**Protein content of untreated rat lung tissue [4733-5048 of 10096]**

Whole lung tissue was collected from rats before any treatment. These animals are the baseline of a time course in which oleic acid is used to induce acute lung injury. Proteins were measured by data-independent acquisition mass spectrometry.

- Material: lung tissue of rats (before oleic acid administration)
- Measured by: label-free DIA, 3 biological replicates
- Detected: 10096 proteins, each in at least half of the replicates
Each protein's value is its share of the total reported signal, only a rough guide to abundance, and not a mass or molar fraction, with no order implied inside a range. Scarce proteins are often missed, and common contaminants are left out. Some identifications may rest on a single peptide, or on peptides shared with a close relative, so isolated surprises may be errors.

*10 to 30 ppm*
- Aamdc Adipogenesis associated, Mth938 domain containing
- Abhd4 Abhydrolase domain containing 4, N-acyl phospholipase B
- Abi2 Abl-interactor 2
- Abi3bp ABI family member 3 binding protein
- AC097845.1 Glutathione S-transferase
- Acbd6 Acyl-CoA-binding domain-containing protein 6
- Acot11 Acyl-CoA thioesterase 11
- Acp5 Tartrate-resistant acid phosphatase type 5
- Adcy9 adenylate cyclase
- Adgra2 Adhesion G protein-coupled receptor A2
- Agpat2 1-acyl-sn-glycerol-3-phosphate acyltransferase
- Akap8 A-kinase anchor protein 8
- Akr1c19 Aldo-keto reductase family 1, member C19
- Aktip AKT-interacting protein
- Alg9 Mannosyltransferase
- Als2 Alsin
- Amph Amphiphysin
- Ankrd28 Ankyrin repeat domain 28
- Antkmt Adenine nucleotide translocase lysine methyltransferase
- Arb2a Family with sequence similarity 172, member A
- Atg9a Autophagy-related protein 9A
- Atp2c1 Calcium-transporting ATPase type 2C member 1
- Atxn7l3b Ataxin 7-like 3B
- B0BNC9 Quinone oxidoreductase-like protein 2
- B4galt7 Beta-1,4-galactosyltransferase
- Bcas3 BCAS3, microtubule associated cell migration factor
- Bcs1l Mitochondrial chaperone BCS1
- Bend7 BEN domain containing 7
- Blnk B-cell linker protein
- Bmper BMP-binding endothelial regulator
- Braf non-specific serine/threonine protein kinase
- Brf1 B-related factor 1
- Btd Biotinidase
- Bysl Bystin
- C1r complement subcomponent C1r
- Cand2 Cullin-associated NEDD8-dissociated protein 2
- Capn7 Calpain 7
- Casc3 Protein CASC3
- Castor1 Cytosolic arginine sensor for mTORC1 subunit 1
- Ccdc102a Coiled-coil domain-containing protein 102A
- Ccdc43 Coiled-coil domain-containing protein 43
- Ccdc50 Coiled-coil domain-containing protein 50
- Ccn2 CCN family member 2
- Ccs Copper chaperone for superoxide dismutase
- Cd55 CD55 molecule (Cromer blood group)
- Cdc40 Cdc40 protein
- Cdc42bpa Serine/threonine-protein kinase MRCK alpha
- Chd8 Chromodomain-helicase-DNA-binding protein 8
- Chi3l1 Chitinase-3-like protein 1
- Chia Acidic mammalian chitinase
- Chid1 Chitinase domain-containing protein 1
- Ciao2a Cytosolic iron-sulfur assembly component 2A
- Cmtm7 CKLF-like MARVEL transmembrane domain containing 7
- Coa4 Cytochrome c oxidase assembly factor 4 homolog
- Cobl Protein cordon-bleu
- Cog1 Conserved oligomeric Golgi complex subunit 1
- Commd5 COMM domain-containing protein 5
- Comtd1 Catechol-O-methyltransferase domain containing 1
- Cpsf2 Cleavage and polyadenylation specificity factor subunit 2
- Creb1 Cyclic AMP-responsive element-binding protein 1
- Csnk1d Casein kinase I isoform delta
- Csnk1g3 Casein kinase I isoform gamma-3
- Ctnnal1 Catenin alpha-like 1
- Ctse Cathepsin E
- Cul9 Cullin 9
- Cyb5r2 NADH-cytochrome b5 reductase 2
- Cyfip2 Cytoplasmic FMR1-interacting protein
- Cyp27a1 Sterol 26-hydroxylase, mitochondrial
- Daglb Diacylglycerol lipase-beta
- Dcaf7 DDB1 and CUL4 associated factor 7
- Dchs1 Protocadherin-16
- Ddx60 DEXD/H-box helicase 60
- Decr2 Peroxisomal 2,4-dienoyl-CoA reductase [(3E)-enoyl-CoA-producing]
- Dera deoxyribose-phosphate aldolase
- Dhcr24 Delta(24)-sterol reductase
- Dvl2 Dishevelled segment polarity protein 2
- Dvl3 Dishevelled segment polarity protein 3
- Dym Dymeclin
- Eif2b4 Translation initiation factor eIF2B subunit delta
- Elp6 Elongator complex protein 6
- Emcn Endomucin
- Eno2 Gamma-enolase
- Enpp3 Ectonucleotide pyrophosphatase/phosphodiesterase family member 3
- Enpp5 Ectonucleotide pyrophosphatase/phosphodiesterase family member 5
- ENSRNOG00000065406 Ig-like domain-containing protein
- Epb41l3 Erythrocyte membrane protein band 4.1-like 3
- Exosc1 Exosome component 1
- Faf2 FAS-associated factor 2
- Fam120b Family with sequence similarity 120B
- Fam120c Family with sequence similarity 120C
- Fcn2 Ficolin-2
- Fem1a Protein fem-1 homolog A
- Fxn Frataxin, mitochondrial
- Gab1 GRB2-associated binding protein 1
- Gckr Glucokinase regulatory protein
- Gfod2 Glucose-fructose oxidoreductase domain-containing protein 2
- Ggct Gamma-glutamyl cyclotransferase
- Gmpr2 GMP reductase
- Gnai1 Guanine nucleotide-binding protein G(i) subunit alpha-1
- Golph3l Golgi phosphoprotein 3-like
- Gpat3 Glycerol-3-phosphate acyltransferase 3
- Gpsm3 G-protein-signaling modulator 3
- Gzmb Granzyme B
- Gzmm Granzyme M
- Hccs Holocytochrome c-type synthase
- Hdac3 Histone deacetylase 3
- Heg1 Heart development protein with EGF-like domains 1
- Hmgcs1 Hydroxymethylglutaryl-CoA synthase, cytoplasmic
- Htatip2 Protein HTATIP2
- Iba57 Iron-sulfur cluster assembly factor IBA57
- Ift122 Intraflagellar transport protein 122 homolog
- Ift70b Intraflagellar transport protein 70B
- Ift88 Intraflagellar transport 88
- Irag1 Inositol 1,4,5-triphosphate receptor associated 1
- Itfg1 T-cell immunomodulatory protein
- Itga4 Integrin subunit alpha 4
- Itpk1 Inositol-tetrakisphosphate 1-kinase
- Itpr3 Inositol 1,4,5-trisphosphate-gated calcium channel ITPR3
- Jam3 Junctional adhesion molecule C
- Kdelr1 ER lumen protein-retaining receptor 1
- Kgd4 Mitochondrial ribosomal protein S36
- Kif13a Kinesin family member 13A
- Kifbp KIF-binding protein
- Klhl42 Kelch-like family, member 42
- Klkb1 Plasma kallikrein
- Lad1 Ladinin 1
- Large1 LARGE xylosyl- and glucuronyltransferase 1
- Las1l LAS1-like, ribosome biogenesis factor
- Lcp2 Lymphocyte cytosolic protein 2
- Ldah Lipid droplet-associated hydrolase
- Ldb2 LIM domain binding 2
- LOC120102902 Protein PRRC2C-like
- Loxl1 Lysyl oxidase-like 1
- Lrrc1 Leucine rich repeat containing 1
- Lrrc20 Leucine rich repeat containing 20
- Lsm7 LSM7 homolog, U6 small nuclear RNA and mRNA degradation associated
- Ltc4s Leukotriene C4 synthase
- Lurap1l Leucine rich adaptor protein 1-like
- Mad1l1 Mitotic arrest deficient 1 like 1
- Magi1 Membrane-associated guanylate kinase, WW and PDZ domain-containing protein 1
- Masp2 Mannan-binding lectin serine protease 2
- Me3 Malic enzyme
- Mef2d Myocyte-specific enhancer factor 2D
- Mertk Tyrosine-protein kinase Mer
- Mettl3 mRNA m(6)A methyltransferase
- Mettl9 Methyltransferase like 9
- Mif4gd MIF4G domain-containing protein
- Mindy1 Ubiquitin carboxyl-terminal hydrolase MINDY-1
- Mindy2 Ubiquitin carboxyl-terminal hydrolase
- Mknk1 MAP kinase-interacting serine/threonine-protein kinase 1
- Mlf1 Myeloid leukemia factor 1
- Morc2 MORC family CW-type zinc finger 2
- Mrgbp MRG domain binding protein
- Mrpl15 Large ribosomal subunit protein uL15m
- Mrpl17 Large ribosomal subunit protein bL17m
- Mrpl45 Large ribosomal subunit protein mL45
- Mrpl9 Large ribosomal subunit protein bL9m
- Mrtfa Myocardin related transcription factor A
- Msto1 Misato mitochondrial distribution and morphology regulator 1
- Mt-atp8 ATP synthase F(0) complex subunit 8
- Mthfs 5-formyltetrahydrofolate cyclo-ligase
- Mtss1 MTSS I-BAR domain containing 1
- Muc5b Mucin 5B, oligomeric mucus/gel-forming
- Ncam1 Neural cell adhesion molecule 1
- Ncoa1 Nuclear receptor coactivator
- Ndufab1 Acyl carrier protein
- Nfya Nuclear transcription factor Y subunit alpha
- Nkiras2 NF-kappa-B inhibitor-interacting Ras-like protein 2
- Nmnat3 Nicotinamide-nucleotide adenylyltransferase
- Nmur1 Neuromedin-U receptor 1
- Nosip Nitric oxide synthase-interacting protein
- Nrxn1 Neurexin-1
- Nsdhl Sterol-4-alpha-carboxylate 3-dehydrogenase, decarboxylating
- Nt5c3a 5'-nucleotidase
- Ogfrl1 Opioid growth factor receptor-like protein 1
- Optn Optineurin
- Osbpl10 Oxysterol-binding protein
- P33monox Putative monooxygenase p33MONOX
- P3h1 Prolyl 3-hydroxylase 1
- Pag1 Phosphoprotein associated with glycosphingolipid-enriched microdomains 1
- Pard3 Partitioning defective 3 homolog
- Pard3b Par-3 family cell polarity regulator beta
- Parn Poly(A)-specific ribonuclease PARN
- Pex19 Peroxisomal biogenesis factor 19
- Pgap2 Acyltransferase PGAP2
- Phactr1 Phosphatase and actin regulator 1
- Phkb Phosphorylase b kinase regulatory subunit
- Pigs GPI-anchor transamidase component PIGS
- Pigu GPI-anchor transamidase component PIGU
- Pik3cb Phosphatidylinositol 4,5-bisphosphate 3-kinase catalytic subunit beta isoform
- Pld2 Phospholipase D2
- Plekhg5 Pleckstrin homology domain-containing family G member 5
- Plgrkt Plasminogen receptor (KT)
- Plod2 Procollagen-lysine,2-oxoglutarate 5-dioxygenase 2
- Plscr1 Phospholipid scramblase 1
- Polr3c DNA-directed RNA polymerase III subunit RPC3
- Porcn Protein-serine O-palmitoleoyltransferase porcupine
- Ppm1h Protein phosphatase 1H
- Ppp1r13l Protein phosphatase 1, regulatory subunit 13 like
- Prpf39 Pre-mRNA processing factor 39
- Prxl2b Prostamide/prostaglandin F synthase
- Psd3 Pleckstrin and Sec7 domain containing 3
- Pygo2 Pygopus family PHD finger 2
- Qrich1 Glutamine-rich 1
- Rabgef1 RAB guanine nucleotide exchange factor 1
- Rac2 Rac family small GTPase 2
- Radil Rap associating with DIL domain
- Rapgef1 Rap guanine nucleotide exchange factor 1
- Rassf3 Ras association domain family member 3
- Rb1 Retinoblastoma-associated protein
- Rbm15 RNA binding motif protein 15
- Rbm42 RNA-binding protein 42
- Rbm5 RNA-binding protein 5
- Rbpms2 RNA binding protein, mRNA processing factor 2
- Rbsn Rabenosyn, RAB effector
- Reps2 RALBP1 associated Eps domain containing 2
- Rfc3 Replication factor C subunit 3
- Rhbdf1 Inactive rhomboid protein 1
- Ric1 Protein RIC1 homolog
- Rin3 Ras and Rab interactor 3
- Riok3 Serine/threonine-protein kinase RIO3
- Riox2 Ribosomal oxygenase 2
- Rmnd1 Required for meiotic nuclear division 1 homolog
- Rnaseh2a Ribonuclease H2 subunit A
- Rnaset2 Ribonuclease T2
- Rnf31 RBR-type E3 ubiquitin transferase
- Robo2 Roundabout guidance receptor 2
- Rpl7l1 Ribosomal protein L7-like 1
- Rps26 Small ribosomal subunit protein eS26
- RT1-Da Histocompatibility 2, class II antigen E alpha
- Sbf2 SET binding factor 2
- Sdr39u1 Short chain dehydrogenase/reductase family 39U, member 1
- Sec14l1 SEC14-like lipid binding 1
- Selp P-selectin
- Sema3c Semaphorin-3C
- Sema3g Semaphorin 3G
- Senp3 SUMO specific peptidase 3
- Sepsecs O-phosphoseryl-tRNA(Sec) selenium transferase
- Serpina10 Protein Z-dependent protease inhibitor
- Sgpp1 Sphingosine-1-phosphate phosphatase 1
- Shtn1 Shootin-1
- Slc25a15 Mitochondrial ornithine transporter 1
- Slc25a16 Solute carrier family 25 member 16
- Slc25a40 Mitochondrial glutathione transporter SLC25A40
- Slc27a6 long-chain-fatty-acid--CoA ligase
- Slc44a4 Choline transporter-like protein 4
- Slfn13 Schlafen family member 13
- Sltm SAFB-like, transcription modulator
- Smarcc1 SWI/SNF related, matrix associated, actin dependent regulator of chromatin, subfamily c, member 1
- Smarcd1 SWI/SNF related, matrix associated, actin dependent regulator of chromatin, subfamily d, member 1
- Smpx Small muscular protein
- Sms Spermine synthase
- Smug1 Single-strand selective monofunctional uracil-DNA glycosylase
- Snca Alpha-synuclein
- Snx11 Sorting nexin 11
- Snx30 Sorting nexin-30
- Sp3 Sp3 transcription factor
- Spata18 Mitochondria-eating protein
- Spock2 SPARC/osteonectin, cwcv and kazal like domains proteoglycan 2
- Sqstm1 Sequestosome-1
- Ssna1 SS nuclear autoantigen 1
- Stard9 StAR-related lipid transfer domain containing 9
- Stau1 Staufen double-stranded RNA binding protein 1
- Steap4 Metalloreductase STEAP4
- Stk39 STE20/SPS1-related proline-alanine-rich protein kinase
- Ston2 Stonin-2
- Stx11 Syntaxin 11
- Suds3 SDS3 homolog, SIN3A corepressor complex component
- Supv3l1 ATP-dependent RNA helicase SUPV3L1, mitochondrial
- Taok2 Serine/threonine-protein kinase TAO2
- Tdrd7 Tudor domain-containing protein 7
- Tead1 TEA domain transcription factor 1
- Ten1 TEN1 subunit of CST complex
- Terf2 Telomeric repeat-binding factor
- Tfip11 Tuftelin-interacting protein 11
- Them5 Thioesterase superfamily member 5
- Thoc3 THO complex 3
- Timp2 Metalloproteinase inhibitor 2
- Tmem178a Transmembrane protein 178A
- Tmem245 Transmembrane protein 245
- Tmem9b TMEM9 domain family, member B
- Tnik non-specific serine/threonine protein kinase
- Trappc2 Trafficking protein particle complex 2
- Trim32 RING-type E3 ubiquitin transferase
- Trim33 Tripartite motif-containing 33
- Trim55 Tripartite motif-containing protein 55
- Trim72 Tripartite motif-containing protein 72
- Trmt10c tRNA methyltransferase 10 homolog C
- Trmt2a tRNA (uracil(54)-C(5))-methyltransferase
- Trmu Mitochondrial tRNA-specific 2-thiouridylase 1
- Tspan2 Tetraspanin-2
- Ttc28 Tetratricopeptide repeat domain 28
- Ttc9c Tetratricopeptide repeat protein 9C
- Txn2 Thioredoxin, mitochondrial
- Txndc15 Thioredoxin domain-containing protein 15
- Ubap1 Ubiquitin-associated protein 1
- Ube2g1 Ubiquitin-conjugating enzyme E2 G1
- Ubl3 Ubiquitin-like protein 3
- Ubr5 E3 ubiquitin-protein ligase UBR5
- Usp53 Ubiquitin specific peptidase 53
- Uvrag UV radiation resistance associated
- Vps26c VPS26 endosomal protein sorting factor C
- Wrn DNA helicase
- Xylb Xylulose kinase
- Yeats2 YEATS domain containing 2
- Yipf6 Protein YIPF6
- Ypel5 Protein yippee-like
- Ythdc2 RNA helicase
- Ythdf1 YTH domain-containing family protein
- Ythdf3 YTH domain-containing family protein
- Zc3h15 Zinc finger CCCH domain-containing protein 15
- Zeb2 Zinc finger E-box binding homeobox 2
- Zfp330 Zinc finger protein 330
- Zfp593 Zinc finger protein 593
- Zfyve26 Zinc finger FYVE domain-containing protein 26
- Znfx1 Zinc finger, NFX1-type containing 1